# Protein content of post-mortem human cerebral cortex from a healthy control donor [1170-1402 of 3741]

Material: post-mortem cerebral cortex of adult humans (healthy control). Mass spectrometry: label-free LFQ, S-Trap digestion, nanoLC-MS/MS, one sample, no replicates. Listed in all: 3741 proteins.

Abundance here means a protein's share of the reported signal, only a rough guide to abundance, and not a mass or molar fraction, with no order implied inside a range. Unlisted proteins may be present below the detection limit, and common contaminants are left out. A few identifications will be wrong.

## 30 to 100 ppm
ABLIM1 (Actin-binding LIM protein 1); ACBD7 (Acyl-CoA-binding domain-containing protein 7); ACTR3B (Actin-related protein 3B); ADAM10 (Disintegrin and metalloproteinase domain-containing protein 10); ADAP1 (Arf-GAP with dual PH domain-containing protein 1); AGRN (Agrin); AIMP1 (Aminoacyl tRNA synthase complex-interacting multifunctional protein 1); ANKFY1 (Rabankyrin-5); ANLN (Anillin); ANXA2/ANXA2P2 (Annexin A2); AP3M2 (AP-3 complex subunit mu-2); APOD (Apolipoprotein D); APOL2 (Apolipoprotein L2); APOOL (MICOS complex subunit MIC27); ARHGAP26 (Rho GTPase-activating protein 26); ARPP19 (cAMP-regulated phosphoprotein 19); ASMTL (Probable bifunctional dTTP/UTP pyrophosphatase/methyltransferase protein); ATAD3A (ATPase family AAA domain-containing protein 3A); BCKDHA (2-oxoisovalerate dehydrogenase subunit alpha, mitochondrial).
BDH2 (Dehydrogenase/reductase SDR family member 6); BPNT1 (3'(2'),5'-bisphosphate nucleotidase 1); BSCL2 (Seipin); CADPS2 (Calcium-dependent secretion activator 2); CALB1 (Calbindin); CAMK1D (Calcium/calmodulin-dependent protein kinase type 1D); CAMKK1 (Calcium/calmodulin-dependent protein kinase kinase 1); CAT (Catalase); CDH2 (Cadherin-2); CELF2 (CUGBP Elav-like family member 2); CEP170 (Centrosomal protein of 170 kDa); CFL2 (Cofilin-2); CIT (Citron Rho-interacting kinase); CLCN4 (H(+)/Cl(-) exchange transporter 4); COA3 (Cytochrome c oxidase assembly factor 3 homolog, mitochondrial); COL4A2 (Collagen alpha-2(IV) chain); COPA (Coatomer subunit alpha); COPB2 (Coatomer subunit beta'); COPS5 (COP9 signalosome complex subunit 5).
CORO1C (Coronin-1C); CRABP1 (Cellular retinoic acid-binding protein 1); CRACDL (CRACD-like protein); CSNK2B (Casein kinase II subunit beta); CYFIP1 (Cytoplasmic FMR1-interacting protein 1); DBT (Lipoamide acyltransferase component of branched-chain alpha-keto acid dehydrogenase complex, mitochondrial); DCTN3 (Dynactin subunit 3); DCTN4 (Dynactin subunit 4); DDX39B/DDX39A (Spliceosome RNA helicase DDX39B); DDX5 (Probable ATP-dependent RNA helicase DDX5); DGKB (Diacylglycerol kinase beta); DLGAP1 (Disks large-associated protein 1); DNAJB4 (DnaJ homolog subfamily B member 4); DYNC1I1 (Cytoplasmic dynein 1 intermediate chain 1); DYNC1I2 (Cytoplasmic dynein 1 intermediate chain 2); ECI1 (Enoyl-CoA delta isomerase 1, mitochondrial); EEF1B2 (Elongation factor 1-beta); EEF1D (Elongation factor 1-delta); EHD1 (EH domain-containing protein 1).
EIF2S1 (Eukaryotic translation initiation factor 2 subunit 1); EIF3A (Eukaryotic translation initiation factor 3 subunit A); EIF3C/EIF3CL (Eukaryotic translation initiation factor 3 subunit C); EIF4A1 (Eukaryotic initiation factor 4A-I); EIF4B (Eukaryotic translation initiation factor 4B); EIF4G1 (Eukaryotic translation initiation factor 4 gamma 1); ERP44 (Endoplasmic reticulum resident protein 44); ESYT1 (Extended synaptotagmin-1); FAHD1 (Oxaloacetate tautomerase FAHD1, mitochondrial); FBXL16 (F-box/LRR-repeat protein 16); FECH (Ferrochelatase, mitochondrial); FGA (Fibrinogen alpha chain); FGG (Fibrinogen gamma chain); FIS1 (Mitochondrial fission 1 protein); FKBP2 (Peptidyl-prolyl cis-trans isomerase FKBP2); FLNB (Filamin-B); FSD1 (Fibronectin type III and SPRY domain-containing protein 1); FUBP1 (Far upstream element-binding protein 1); GABARAPL2 (Gamma-aminobutyric acid receptor-associated protein-like 2).
GABBR2 (Gamma-aminobutyric acid type B receptor subunit 2); GCLC (Glutamate--cysteine ligase catalytic subunit); GGCT (Gamma-glutamylcyclotransferase); GK/GK3 (Glycerol kinase); GLG1 (Golgi apparatus protein 1); GLRX (Glutaredoxin-1); GMPS (GMP synthase [glutamine-hydrolyzing]); GPR158 (Metabotropic glycine receptor); GRPEL1 (GrpE protein homolog 1, mitochondrial); GSK3A (Glycogen synthase kinase-3 alpha); GSK3B (Glycogen synthase kinase-3 beta); GSTM2 (Glutathione S-transferase Mu 2); GUCY1B1 (Guanylate cyclase soluble subunit beta-1); HARS1 (Histidine--tRNA ligase, cytoplasmic); HDGF (Hepatoma-derived growth factor); HNRNPH2 (Heterogeneous nuclear ribonucleoprotein H2); HNRNPH3 (Heterogeneous nuclear ribonucleoprotein H3); HSPB1 (Heat shock protein beta-1); INF2 (Inverted formin-2).
INPP4A (Inositol polyphosphate-4-phosphatase type I A); IRGQ (Immunity-related GTPase family Q protein); IST1 (IST1 homolog); ITPKA (Inositol-trisphosphate 3-kinase A); IVD (Isovaleryl-CoA dehydrogenase, mitochondrial); KCTD16 (BTB/POZ domain-containing protein KCTD16); KIF1A (Kinesin-like protein KIF1A); LANCL2 (LanC-like protein 2); LARS1 (Leucine--tRNA ligase, cytoplasmic); LGI3 (Leucine-rich repeat LGI family member 3); LLGL1 (Lethal(2) giant larvae protein homolog 1); LRRC57 (Leucine-rich repeat-containing protein 57); LZIC (Protein LZIC); LZTFL1 (Leucine zipper transcription factor-like protein 1); MAGI2 (Membrane-associated guanylate kinase, WW and PDZ domain-containing protein 2); MAPK10/MAPK8 (Mitogen-activated protein kinase 10); MAPRE1 (Microtubule-associated protein RP/EB family member 1); MCCC1 (Methylcrotonoyl-CoA carboxylase subunit alpha, mitochondrial); MCCC2 (Methylcrotonoyl-CoA carboxylase beta chain, mitochondrial).
ME1 (NADP-dependent malic enzyme); MFN2 (Mitofusin-2); MMUT (Methylmalonyl-CoA mutase, mitochondrial); MRTFB (Myocardin-related transcription factor B); MT3 (Metallothionein-3); MVP (Major vault protein); MYH14 (Myosin-14); NANS (N-acetylneuraminate-9-phosphate synthase); NCKIPSD (NCK-interacting protein with SH3 domain); NDUFB7 (NADH dehydrogenase [ubiquinone] 1 beta subcomplex subunit 7); NECAB1 (N-terminal EF-hand calcium-binding protein 1); NECAB2 (N-terminal EF-hand calcium-binding protein 2); NGEF (Ephexin-1); NIPSNAP2 (Protein NipSnap homolog 2); NIT1 (Deaminated glutathione amidase); NRXN1 (Neurexin-1); NUDT3 (Diphosphoinositol polyphosphate phosphohydrolase 1); NUMA1 (Nuclear mitotic apparatus protein 1); OCRL (Inositol polyphosphate 5-phosphatase OCRL).
OGA (Protein O-GlcNAcase); OLFM1 (Noelin); P2RX7 (P2X purinoceptor 7); PACSIN2 (Protein kinase C and casein kinase substrate in neurons protein 2); PDE1A (Dual specificity calcium/calmodulin-dependent 3',5'-cyclic nucleotide phosphodiesterase 1A); PFDN2 (Prefoldin subunit 2); PIP4K2B (Phosphatidylinositol 5-phosphate 4-kinase type-2 beta); PLCL2 (Inactive phospholipase C-like protein 2); PON2 (Serum paraoxonase/arylesterase 2); PPA2 (Inorganic pyrophosphatase 2, mitochondrial); PPP2R5E (Serine/threonine-protein phosphatase 2A 56 kDa regulatory subunit epsilon isoform); PREPL (Prolyl endopeptidase-like); PRODH (Proline dehydrogenase 1, mitochondrial); PRPF19 (Pre-mRNA-processing factor 19); PSMC1 (26S proteasome regulatory subunit 4); PSMC6 (26S proteasome regulatory subunit 10B); PSME1 (Proteasome activator complex subunit 1); PSPC1 (Paraspeckle component 1); PTGR1 (Prostaglandin reductase 1).
PTPN23 (Tyrosine-protein phosphatase non-receptor type 23); PTPRD (Receptor-type tyrosine-protein phosphatase delta); QARS1 (Glutamine--tRNA ligase); RAB35 (Ras-related protein Rab-35); RANBP1 (Ran-specific GTPase-activating protein); RAP1A (Ras-related protein Rap-1A); RAPGEF2 (Rap guanine nucleotide exchange factor 2); RCN1 (Reticulocalbin-1); RELCH (RAB11-binding protein RELCH); RGS7 (Regulator of G-protein signaling 7); RHEB (GTP-binding protein Rheb); RHOA (Transforming protein RhoA); RHOT1 (Mitochondrial Rho GTPase 1); RIMS1 (Regulating synaptic membrane exocytosis protein 1); RMDN3 (Regulator of microtubule dynamics protein 3); ROGDI (Protein rogdi homolog); RPL18 (Large ribosomal subunit protein eL18); RPL19 (Large ribosomal subunit protein eL19); RPL26/RPL26L1 (Large ribosomal subunit protein uL24).
RPL35 (Large ribosomal subunit protein uL29); RPS5 (Small ribosomal subunit protein uS7); RPS7 (Small ribosomal subunit protein eS7); RUVBL2 (RuvB-like 2); S100A6 (Protein S100-A6); SARS2 (Serine--tRNA ligase, mitochondrial); SBDS (Ribosome maturation protein SBDS); SCP2 (Sterol carrier protein 2); SEC31A (Protein transport protein Sec31A); SGTA (Small glutamine-rich tetratricopeptide repeat-containing protein alpha); SKP1 (S-phase kinase-associated protein 1); SLC24A2 (Sodium/potassium/calcium exchanger 2); SLC32A1 (Vesicular inhibitory amino acid transporter); SLC44A2 (Choline transporter-like protein 2); SLC4A10 (Sodium-driven chloride bicarbonate exchanger); SNPH (Syntaphilin); SNX1 (Sorting nexin-1); SNX2 (Sorting nexin-2); SORBS1 (Sorbin and SH3 domain-containing protein 1).
SPARCL1 (SPARC-like protein 1); SPTB (Spectrin beta chain, erythrocytic); SRP14 (Signal recognition particle 14 kDa protein); SRSF1 (Serine/arginine-rich splicing factor 1); STK32C (Serine/threonine-protein kinase 32C); STOML2 (Stomatin-like protein 2, mitochondrial); SYT2 (Synaptotagmin-2); TCEAL5 (Transcription elongation factor A protein-like 5); TFAM (Transcription factor A, mitochondrial); TIMM13 (Mitochondrial import inner membrane translocase subunit Tim13); TINAGL1 (Tubulointerstitial nephritis antigen-like); TJP2 (Tight junction protein 2); TMEM11 (Transmembrane protein 11, mitochondrial); TMX3 (Protein disulfide-isomerase TMX3); TOM1 (Target of Myb1 membrane trafficking protein); TOMM40 (Mitochondrial import receptor subunit TOM40 homolog); TPD52 (Tumor protein D52); TPD52L2 (Tumor protein D54); TPP2 (Tripeptidyl-peptidase 2).
TPR (Nucleoprotein TPR); TPRG1L (Tumor protein p63-regulated gene 1-like protein); TRIM28 (Transcription intermediary factor 1-beta); TRIM3 (Tripartite motif-containing protein 3); TSFM (Elongation factor Ts, mitochondrial); TTC7B (Tetratricopeptide repeat protein 7B); TTN (Titin); TXNRD1 (Thioredoxin reductase 1, cytoplasmic); UBA6 (Ubiquitin-like modifier-activating enzyme 6); UBE2M (NEDD8-conjugating enzyme Ubc12); UBE2O ((E3-independent) E2 ubiquitin-conjugating enzyme); UBQLN1 (Ubiquilin-1); UBXN1 (UBX domain-containing protein 1); USP7 (Ubiquitin carboxyl-terminal hydrolase 7); USP9X (Ubiquitin carboxyl-terminal hydrolase 9X); VBP1 (Prefoldin subunit 3); VPS26A (Vacuolar protein sorting-associated protein 26A); VPS45 (Vacuolar protein sorting-associated protein 45); VTA1 (Vacuolar protein sorting-associated protein VTA1 homolog).
WARS1 (Tryptophan--tRNA ligase, cytoplasmic); WBP2 (WW domain-binding protein 2); WDR13 (WD repeat-containing protein 13); WDR44 (WD repeat-containing protein 44); XPO7 (Exportin-7).